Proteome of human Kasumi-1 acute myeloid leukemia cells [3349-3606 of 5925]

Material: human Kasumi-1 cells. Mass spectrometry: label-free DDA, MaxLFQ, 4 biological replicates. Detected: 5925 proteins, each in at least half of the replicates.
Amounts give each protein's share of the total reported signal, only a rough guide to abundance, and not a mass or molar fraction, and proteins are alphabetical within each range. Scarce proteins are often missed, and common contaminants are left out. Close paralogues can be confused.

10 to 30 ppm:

- AAGAB
- AAR2
- ABT1
- ACOT9
- ACTR8
- AFDN
- AGFG1
- AGPAT3
- ALDH3A2
- ALG1
- ANAPC2
- ANKFY1
- ANO6
- AP1G2
- ARAF
- ARHGAP9
- ARMCX3
- ARRB2
- ASAP1
- ASL
- ATF1
- ATM
- ATP6V0D1
- ATP6V1D
- BAG1
- BAZ2A
- BDH2
- BIN1
- BORCS7
- BRD2
- C11orf54
- C19orf25
- C8orf33
- CAMSAP1
- CAPN7
- CCDC88C
- CCZ1/CCZ1B
- CD99L2
- CDAN1
- CDH13
- CDK7
- CEBPE
- CHAF1B
- CHD7
- CHD8
- CHMP2B
- CHMP6
- CKAP2
- CMTR1
- COA6
- COG2
- COPS7A
- COX7B
- CREG1
- CXorf38
- CYB5R4
- DCTN6
- DEGS1
- DHPS
- DHX33
- DUSP12
- DUSP3
- DYSF
- EDEM3
- EEF2K
- EIF4EBP2
- EMC2
- EML2
- EPN1
- ERC1
- ERLEC1
- F5H0B0
- FAM3C
- FAM98A
- FASTKD5
- FLYWCH2
- FNDC3B
- FOXP1
- FXYD5
- GABPB1
- GCSH
- GGA1
- GGA3
- GMPPB
- GPATCH8
- GTF3C3
- HAX1
- HDDC2
- HDDC3
- HEBP2
- HLTF
- HMG20A
- HMMR
- HTRA2
- HYCC1
- IBA57
- IGBP1
- IMPA2
- INCENP
- INTS2
- INTS6
- INTS7
- IRAK4
- IRF5
- ISCU
- ITCH
- ITGA6
- JAGN1
- JMJD6
- KAT8
- KDM2A
- KDM5C
- KIF20B
- KIF23
- KRAS
- L2HGDH
- L3MBTL2
- LIN7C
- MAP2K7
- MARCHF5
- MAZ
- MED12
- MGAT2
- MLLT1
- MNDA
- MRPL10
- MRPL17
- MRPL42
- MRPL47
- MRPL53
- MRPL58
- MRPL9
- MRPS10
- MRPS14
- MRPS28
- MT-ATP6
- MT-ATP8
- MT-CO1
- MTCH1
- MYD88
- NBEAL2
- NCAPG2
- NCBP2
- NCK1
- NDE1
- NDUFA12
- NDUFA7
- NDUFAF1
- NDUFAF7
- NDUFB4
- NECTIN2
- NSMAF
- NSMCE2
- NUF2
- ORC5
- OSBPL9
- OXSM
- PACSIN3
- PALM
- PARVB
- PBK
- PDK1
- PEA15
- PEX5
- PFKM
- PHF20L1
- PIAS1
- PIK3CG
- PITPNA
- PLCB2
- PLD3
- POGLUT1
- POLR1F
- POLR2G
- POU2F1
- PPP3CB
- PTGR2
- PTK2
- PTK7
- PTPRA
- QPRT
- RAB5A
- RABEP1
- RABGAP1
- RABL3
- RACGAP1
- RAF1
- RBM33
- RBPJ
- RDH14
- RIOK1
- RNF113A
- RNGTT
- RPP38
- RPUSD3
- RPUSD4
- RRAGC
- SAMD1
- SCARB1
- SCARB2
- SCO1
- SCYL2
- SERPINB8
- SIGMAR1
- SIPA1
- SIRPA
- SLAIN1
- SLAIN2
- SLC16A3
- SLX9
- SMAD3
- SMAP1
- SMN1
- SNUPN
- SP3
- SPAST
- SPI1
- SRBD1
- SRFBP1
- STAT6
- STK38
- STX18
- STX5
- SYK
- SZRD1
- TAF4
- TAF6
- TAPBPL
- TBC1D13
- TBC1D22A
- TFB2M
- TFCP2
- TGOLN2
- THEMIS2
- TIMM8A
- TMEM192
- TNFAIP8
- TRABD
- TRIM26
- TRIO
- TRIP4
- TRMT11
- TTC9C
- TTF2
- UBE2Q1
- UNC119B
- USP11
- USP3
- VAMP7
- VKORC1
- VPS8
- WBP2
- XRN1
- YDJC
- ZFP36L2
- ZMIZ1
- ZNF622
- ZNHIT6